Homo sapiens TBL3, Transducin beta-like protein 3 (entries 1 to 268 of 804)

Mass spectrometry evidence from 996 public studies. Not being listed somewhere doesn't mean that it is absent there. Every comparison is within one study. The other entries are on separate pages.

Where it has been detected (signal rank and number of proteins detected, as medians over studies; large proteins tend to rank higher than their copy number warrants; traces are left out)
- KYSE-270 cells | no. 350 of 8300 (1 study)
- Flp-In T-REx 293 cells | no. 400 of 8300 (1 study)
- lung microvascular endothelial cells | no. 300 of 4600 (1 study)
- VM-Cub-1 cells | no. 230 of 2400 (1 study)
- D283 Med cells | no. 520 of 9600 (1 study)
- A673 cells | no. 430 of 5900 (2 studies, 220 to 640)
- PSN1 cells | no. 610 of 8900 (1 study)
- SU.86.86 cells | no. 580 of 7900 (1 study)
- acute myeloid leukemia cells | no. 430 of 4300 (1 study)
- CHP-212 cells | no. 290 of 1900 (1 study)
- MEL202 R625G-DEG cells | no. 610 of 7900 (1 study)
- SW1710 cells | no. 350 of 2500 (1 study)
- 1321N1 cells | no. 720 of 11000 (1 study)
- pancreatic cancer cells | no. 560 of 6300 (3 studies, 290 to 1600)
- HCCLM3 cells | no. 580 of 5800 (1 study)
- 1BR3-hTERT cells | no. 650 of 7400 (1 study)
- cultured cancer cells | no. 720 of 8300 (1 study)
- N/TERT-1 keratinocytes | no. 660 of 6900 (1 study)
- SNU-C5 cells (Homo sapiens with Escherichia coli) | no. 770 of 9100 (1 study)
- RCC4 cells | no. 650 of 6300 (1 study)
- SNU-C5 cells | no. 790 of 8000 (1 study)
- JeKo-1 cells | no. 670 of 5500 (1 study)
- A549 cells (Homo sapiens with Human adenovirus C serotype 5) | no. 680 of 5600 (1 study)
- 293T cells (Homo sapiens with Severe acute respiratory syndrome coronavirus 2) | no. 810 of 7600 (1 study)
- VL-17A cells | no. 730 of 6100 (1 study)
- LS180 cells | no. 990 of 11000 (1 study)
- prostate tumor orthograft (Homo sapiens with Mus musculus) | no. 520 of 3000 (1 study)
- OV231 cells | no. 830 of 7200 (1 study)
- naive pluripotent stem cells | no. 650 of 4300 (1 study)
- TIG-3 cells | no. 810 of 6700 (1 study)
- iPS cells | no. 580 of 3400 (5 studies, 530 to 1400)
- SW480 and SW620 cells | no. 620 of 3700 (1 study)
- MDA-MB-231-LM2 cells | no. 780 of 5600 (1 study)
- cultured breast cell line | no. 880 of 6900 (1 study)
- SK-N-BE(2) cells (Homo sapiens with Human alphaherpesvirus 3) | no. 790 of 5600 (1 study)
- T-REx-293 cells | no. 890 of 7100 (2 studies, 860 to 920)
- embryonic stem cells | no. 890 of 7100 (6 studies, 500 to 2100)
- HBLAK cells | no. 520 of 2400 (1 study)
- KCNR cells | no. 1000 of 8700 (1 study)
- TEX cells | no. 890 of 6800 (1 study)
- Mast97 cells | no. 1000 of 8700 (1 study)
- MDA-MB-435 cells | no. 500 of 2000 (1 study)
- cervical squamous cell carcinoma cells | no. 890 of 6300 (1 study)
- trophectoderm-like cells | no. 1000 of 8600 (1 study)
- NALM-6 cells | no. 1000 of 8100 (1 study)
- 1411H cells | no. 530 of 2100 (1 study)
- 293T cells | no. 850 of 5400 (2 studies, 780 to 920)
- KBM-7 cells | no. 1000 of 7500 (1 study)
- tumor pericytes | no. 870 of 5600 (1 study)
- MAST109 cells | no. 1100 of 8700 (1 study)
- low-grade serous ovarian cancer cells | no. 700 of 3400 (1 study)
- LS1034 cells | no. 1100 of 7900 (1 study)
- LM3 cells | no. 890 of 5300 (1 study)
- LM2 cells | no. 1100 of 7400 (1 study)
- PC-3 and PC-3M cells | no. 640 of 2600 (1 study)
- Huh7 cells (Homo sapiens with Severe acute respiratory syndrome coronavirus 2) | no. 1100 of 7600 (1 study)
- MCF7 and T47D cells | no. 1100 of 7400 (1 study)
- Flp-In 293 cells | no. 1100 of 7700 (1 study)
- MEG-01 cells | no. 1100 of 7300 (2 studies, 750 to 1400)
- K562 cells | no. 990 of 5900 (24 studies, middle half 790 to 1400)
- cancer cell lines | no. 1100 of 6900 (2 studies, 890 to 1300)
- urothelial tumor cells | no. 810 of 3700 (1 study)
- LUHMES cells | no. 920 of 4700 (2 studies, 850 to 980)
- proximal tubular epithelial cells | no. 1100 of 6400 (1 study)
- SK-MEL-28 cells | no. 1100 of 7000 (2 studies, 1000 to 1200)
- RKO cells | no. 980 of 5200 (9 studies, middle half 830 to 1200)
- SF188 cells | no. 710 of 2800 (1 study)
- A375R cells | no. 1000 of 5600 (1 study)
- pluripotent stem cells | no. 1000 of 5600 (1 study)
- prostate cancer cells | no. 1300 of 8400 (2 studies, 740 to 1800)
- OCI-Ly1 cells | no. 1200 of 7900 (1 study)
- SUM159PT cells | no. 1000 of 5600 (5 studies, 560 to 1700)
- T2 cells | no. 950 of 4700 (1 study)
- SIG-M5 cells | no. 1100 of 5800 (1 study)
- hTERT RPE-1 cells | no. 1200 of 7100 (3 studies, 1100 to 1700)
- Merkel cell carcinoma xenograft tumor (Homo sapiens with Mus musculus) | no. 1400 of 11000 (1 study)
- HEL92.1.7 cells | no. 1100 of 5800 (1 study)
- HCT116 cells | no. 1000 of 5100 (34 studies, middle half 800 to 1200)
- KG-1 cells | no. 1100 of 6000 (1 study)
- HMC3 cells | no. 1300 of 8100 (2 studies, 960 to 1600)
- PLB-985 cells | no. 1100 of 5900 (1 study)
- induced pluripotent stem cells | no. 1200 of 7200 (19 studies, middle half 970 to 1500)
- UT-7 cells | no. 1100 of 5900 (1 study)
- T-ALL cells | no. 990 of 4800 (2 studies, 420 to 1600)
- UM-UC-3 cells | no. 920 of 4100 (2 studies, 480 to 1400)
- ME-1 cells | no. 1100 of 5800 (1 study)
- peripheral blood AML blasts | no. 1100 of 5500 (1 study)
- H1299 cells | no. 1100 of 5900 (2 studies, 1000 to 1200)
- KM12 cells | no. 1200 of 6700 (1 study)
- OVCAR-3 cells | no. 1300 of 7300 (3 studies, 820 to 1300)
- urothelial cells (Homo sapiens with BK polyomavirus) | no. 1300 of 7500 (1 study)
- LS174T cells | no. 1000 of 4700 (2 studies)
- LNCaP cells | no. 1100 of 6000 (7 studies, 790 to 3000)
- CCRF-CEM cells | no. 900 of 3600 (1 study)
- HL-60 cells | no. 1000 of 4600 (6 studies, 450 to 1400)
- ML-2 cells | no. 1100 of 5800 (1 study)
- A375 cells | no. 1200 of 6000 (12 studies, middle half 1000 to 1500)
- 143B cells | no. 1000 of 4500 (1 study)
- HEK293 cells | no. 1200 of 6000 (46 studies, middle half 980 to 1700)
- MDA-MB-468 cells | no. 1100 of 5600 (5 studies, 770 to 1400)
- stem cell-derived cerebral organoids | no. 1100 of 5600 (1 study)
- SD-1 cells | no. 1100 of 5700 (1 study)
- H441 cells | no. 1300 of 7600 (3 studies, 1100 to 1700)
- Expi293F cells | no. 880 of 3400 (1 study)
- urothelial cells | no. 1300 of 7500 (1 study)
- iPSC-derived cardiac cells | no. 1300 of 6800 (1 study)
- HFFF2 cells (Homo sapiens with Human betaherpesvirus 5) | no. 1300 of 6800 (1 study)
- HMy2.C1R cells | no. 1400 of 7700 (1 study)
- OV81.2 cells | no. 1300 of 7200 (1 study)
- HaCaT cells (Homo sapiens with Human alphaherpesvirus 1) | no. 1200 of 5800 (1 study)
- OCI-AML5 cells | no. 1200 of 5900 (1 study)
- SEM cells | no. 1400 of 8100 (1 study)
- U2OS cells | no. 1100 of 5000 (19 studies, middle half 850 to 1800)
- PEO1 cells | no. 1200 of 6300 (1 study)
- Patu-T cells | no. 820 of 2800 (1 study)
- SKM-1 cells | no. 1200 of 6000 (1 study)
- embryoid bodies | no. 1300 of 7200 (1 study)
- SCC13 cells | no. 1000 of 4400 (1 study)
- NIH:OVCAR-3 cells | no. 1100 of 4900 (1 study)
- P12-ICHIKAWA cells | no. 920 of 3300 (1 study)
- WM239A cells | no. 1400 of 7200 (1 study)
- high-grade glioma | no. 1100 of 4600 (1 study)
- HEK293T cells | no. 1200 of 5500 (41 studies, middle half 890 to 1600)
- MelJuSo cells | no. 1200 of 5000 (2 studies, 1100 to 1200)
- SW620 cells | no. 1200 of 5000 (6 studies, 940 to 4000)
- HT-29 cells | no. 1400 of 7100 (6 studies, 710 to 2400)
- MD55A3 cells | no. 1400 of 7700 (1 study)
- peripheral blood leukemia cells | no. 1200 of 5600 (3 studies, 1100 to 1400)
- Huh7 cells (Homo sapiens with MERS coronavirus) | no. 1400 of 6900 (1 study)
- skeletal muscle fibers | no. 870 of 2800 (2 studies, 440 to 1300)
- fibroblasts (Homo sapiens with Murine respirovirus) | no. 1400 of 7300 (1 study)
- PL-21 cells | no. 1200 of 5700 (1 study)
- Panc 10.05 cells | no. 1200 of 5500 (1 study)
- A-498 cells | no. 1200 of 5300 (2 studies)
- H460 cells | no. 1100 of 4800 (2 studies, 840 to 1500)
- SK-BR-3 cells | no. 1100 of 4400 (2 studies, 710 to 1500)
- HEK293 Flp-In cells | no. 1500 of 8400 (1 study)
- AML blasts | no. 1300 of 5800 (2 studies, 1100 to 1500)
- SK-N-SH cells | no. 960 of 3300 (1 study)
- MM6 cells | no. 1300 of 5900 (1 study)
- RS4;11 cells | no. 1300 of 5800 (1 study)
- DAOY cells | no. 1400 of 7000 (1 study)
- SCaBER cells | no. 1200 of 5400 (1 study)
- KG-1a cells | no. 1300 of 6000 (1 study)
- liver sinusoidal endothelial cells | no. 1400 of 6800 (1 study)
- MIA PaCa-2 cells | no. 1300 of 5600 (10 studies, middle half 1000 to 1400)
- SK-MEL-147 cells | no. 1500 of 8000 (1 study)
- neuroblastoma cells | no. 870 of 2700 (2 studies, 730 to 1000)
- SK-N-BE(2)-C cells | no. 1200 of 4700 (1 study)
- RD cells | no. 1500 of 7700 (2 studies)
- SNU-423 cells | no. 1400 of 6600 (1 study)
- A431 cells | no. 1500 of 7900 (3 studies, 950 to 2500)
- NCM460 cells | no. 630 of 1300 (1 study)
- OMM2.3 cells | no. 980 of 3300 (1 study)
- HAP1 cells | no. 1400 of 7000 (12 studies, middle half 1100 to 1700)
- CuFi-5 cells | no. 1000 of 3700 (1 study)
- H4 cells | no. 1200 of 5100 (1 study)
- Calu-3 cells | no. 1500 of 7400 (2 studies, 1100 to 1800)
- Burkitt lymphoma tumor | no. 1200 of 4900 (1 study)
- U937 cells | no. 1300 of 5800 (5 studies, 740 to 1500)
- epidermal keratinocytes | no. 1000 of 3400 (2 studies, 970 to 1000)
- A1847 cells | no. 1100 of 4400 (1 study)
- U1 cells (Homo sapiens with Human immunodeficiency virus 1) | no. 1400 of 6400 (1 study)
- SH-SY5Y cells | no. 1500 of 7100 (15 studies, middle half 1100 to 1800)
- HD-MB03 cells | no. 1100 of 4300 (2 studies, 1100 to 1200)
- ERα-CALUX cells | no. 1200 of 4700 (1 study)
- CHLA-266 cells | no. 920 of 2700 (1 study)
- Ewing sarcoma cells | no. 1500 of 7300 (1 study)
- gastric cancer cell lines | no. 1500 of 7500 (1 study)
- Jurkat cells | no. 1400 of 6200 (17 studies, middle half 1100 to 1600)
- Mono-Mac-6 cells | no. 1400 of 6000 (1 study)
- SK-N-SH cells (Homo sapiens with Japanese encephalitis virus) | no. 1000 of 3200 (1 study)
- BE(2)-C cells | no. 1300 of 5400 (2 studies, 760 to 1900)
- PEER cells | no. 1000 of 3400 (1 study)
- U-87 MG cells | no. 1500 of 7400 (3 studies, 1500 to 1900)
- A549 cells (Homo sapiens with Influenza B virus) | no. 1300 of 5300 (1 study)
- OCI-AML2 cells | no. 1300 of 5200 (2 studies, 1200 to 1400)
- iPSC-derived endothelial cells | no. 1500 of 6700 (1 study)
- ES-2 cells | no. 1200 of 4800 (1 study)
- COR-L24 cells | no. 1600 of 8500 (1 study)
- RT-112 cells | no. 910 of 2600 (2 studies, 400 to 1400)
- HT-1080 cells | no. 1300 of 5000 (5 studies, 880 to 2100)
- mesenchymal stem cells | no. 1500 of 6900 (2 studies, 650 to 2400)
- A2780 cells | no. 1600 of 7300 (3 studies, 1400 to 1600)
- MOLM-13 cells | no. 1300 of 4800 (4 studies, 1100 to 1400)
- KARPAS-45 cells | no. 1100 of 3400 (1 study)
- 92-1 cells | no. 990 of 2900 (1 study)
- RPMI-8226 cells | no. 1400 of 6200 (2 studies, 1300 to 1600)
- MOLT-16 cells | no. 1100 of 3400 (1 study)
- NB1 cells | no. 1700 of 8300 (2 studies, 1400 to 1900)
- Hep3B2.1-7 cells | no. 1500 of 6600 (1 study)
- BT-20 cells | no. 1700 of 8100 (1 study)
- QBI-293 cells | no. 1500 of 7000 (1 study)
- imBMEP-A cells | no. 1100 of 3500 (1 study)
- A549 cells (Homo sapiens with Influenza A virus) | no. 1600 of 7100 (4 studies, 700 to 2500)
- N/TERT keratinocytes | no. 1300 of 4700 (1 study)
- SW1990 cells | no. 1600 of 7000 (1 study)
- CD4+ T cells | no. 1600 of 7700 (3 studies, 350 to 1700)
- HEK293T cells (Homo sapiens with Severe acute respiratory syndrome coronavirus 2) | no. 1400 of 5200 (1 study)
- A549 cells (Homo sapiens with Simian adenovirus Y25 with Severe acute respiratory syndrome coronavirus 2) | no. 1500 of 6400 (1 study)
- NT2-D1 cells | no. 1300 of 4800 (1 study)
- SKOV3-IP1 cells | no. 1500 of 6300 (1 study)
- SW1463 cells | no. 1700 of 8600 (1 study)
- SUIT-2.028 cells | no. 790 of 1700 (1 study)
- NCI-H23 cells | no. 1400 of 5400 (2 studies, 760 to 2000)
- Calu-3 cells (Homo sapiens with Severe acute respiratory syndrome coronavirus 2) | no. 1600 of 7400 (4 studies, 1300 to 1900)
- ECRF24 cells | no. 1100 of 3300 (1 study)
- IMR-32 cells | no. 1100 of 3200 (1 study)
- SK-N-SH cells (Homo sapiens with West Nile virus) | no. 1100 of 3200 (1 study)
- EA.hy926 cells | no. 1700 of 7900 (2 studies, 1300 to 2100)
- renal proximal tubular epithelial cells | no. 1700 of 7500 (1 study)
- fibroblasts (Homo sapiens with human cytomegalovirus) | no. 1600 of 6600 (1 study)
- renal proximal tubular epithelial cells (Homo sapiens with BK polyomavirus) | no. 1700 of 7500 (1 study)
- Ewing sarcoma xenograft tumors (Homo sapiens with Mus musculus) | no. 1400 of 5600 (1 study)
- THP-1 cells | no. 1400 of 5000 (16 studies, middle half 820 to 1800)
- SET-2 cells | no. 1500 of 5900 (1 study)
- NCI-H1568 cells | no. 1600 of 7200 (1 study)
- TT cells | no. 1700 of 8100 (1 study)
- EOL-1 cells | no. 1500 of 5900 (1 study)
- THP-1 cells (Homo sapiens with Semliki Forest virus) | no. 1400 of 4900 (1 study)
- transplanted colon organoids | no. 1300 of 4700 (1 study)
- fibroblasts | no. 1600 of 6800 (5 studies, 1300 to 2500)
- MCF10A cells | no. 1500 of 5600 (9 studies, middle half 940 to 2000)
- MUTZ-3 cells | no. 1300 of 4200 (1 study)
- SW48 cells | no. 1100 of 3400 (1 study)
- DLD-1 cells | no. 1200 of 3800 (9 studies, middle half 990 to 1300)
- GAMG cells | no. 1700 of 7000 (2 studies, 1500 to 1800)
- ACHN cells | no. 1200 of 3400 (1 study)
- OE33 cells | no. 1300 of 4600 (2 studies, 690 to 2000)
- C1R cells | no. 940 of 2200 (1 study)
- urothelial tumoroids | no. 1200 of 3800 (1 study)
- BPH1 cells | no. 800 of 1600 (1 study)
- H9 embryonic stem cells | no. 1400 of 4600 (1 study)
- HPAC cells | no. 1600 of 6100 (1 study)
- patient-derived glioblastoma cells | no. 1300 of 4100 (1 study)
- ovarian clear cell carcinoma cells | no. 1600 of 6100 (1 study)
- prostate cancer organoids | no. 1700 of 7100 (1 study)
- glioblastoma cells | no. 1600 of 6400 (5 studies, 650 to 7100)
- NLF cells | no. 1200 of 3600 (1 study)
- SK-N-BE(2) cells | no. 1700 of 6600 (2 studies, 660 to 2700)
- IGROV1 cells | no. 1500 of 5200 (1 study)
- BLM cells | no. 1800 of 7700 (1 study)
- CD34+ bone marrow cells | no. 1300 of 4100 (1 study)
- Huh7 cells | no. 1800 of 7300 (10 studies, middle half 1300 to 2000)
- LP-1 cells | no. 1900 of 8100 (1 study)
- kidney tubular epithelial cells | no. 2000 of 9200 (1 study)
- A549 cells | no. 1700 of 6300 (24 studies, middle half 1300 to 2400)
- OVCAR-8 cells | no. 1700 of 6300 (2 studies, 1400 to 2000)
- C-28/I2 cells | no. 1300 of 3800 (1 study)
- RH36 cells | no. 1400 of 4300 (1 study)
- iPSC-derived cardioids | no. 1400 of 4600 (1 study)
- NB4 cells | no. 1500 of 4900 (2 studies, 1200 to 1800)
- 451Lu cells | no. 1300 of 4000 (1 study)
- NBL-S cells | no. 1300 of 3900 (1 study)
- CD34+ hematopoietic stem/progenitor cells | no. 1800 of 7000 (1 study)
- THP-1 macrophages (Homo sapiens with Vaccinia virus) | no. 1800 of 7200 (1 study)
- Kasumi-1 cells | no. 1500 of 5200 (2 studies, 1300 to 1700)
- SK-MEL-2 cells | no. 1700 of 6600 (1 study)
- GP2d cells | no. 1700 of 6200 (1 study)
- HaCaT cells | no. 1600 of 5800 (5 studies, 1100 to 2200)
- T24 cells | no. 1600 of 5700 (3 studies, 1200 to 2300)
- HUVEC-CS cells | no. 1700 of 5900 (1 study)
- 786-O cells | no. 870 of 1600 (1 study)
- HBEC3-KT cells | no. 1500 of 4600 (1 study)
- Caki-2 cells | no. 1200 of 3300 (1 study)
- ALL-SIL cells | no. 1200 of 3300 (1 study)
- keratinocytes | no. 1400 of 4200 (5 studies, 180 to 2100)
- JHOC-5 cells | no. 1800 of 6900 (2 studies, 1700 to 1900)